## btaf1 (TATA-binding protein-associated factor 172), Danio rerio

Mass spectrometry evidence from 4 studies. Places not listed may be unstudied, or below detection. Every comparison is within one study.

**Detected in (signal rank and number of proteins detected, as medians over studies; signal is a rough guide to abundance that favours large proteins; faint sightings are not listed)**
* embryo; rank 1100 of 7700 (1 study)
* sperm; rank 850 of 4700 (1 study)
* larva; rank 3500 of 6000 (1 study)
* PAC2 cells; rank 3600 of 6400 (1 study)

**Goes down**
* zebrafish PAC2 embryonic cell line cultured cells; day 28 (late stationary phase) vs day 4 (early exponential phase): 1.7× (n=3)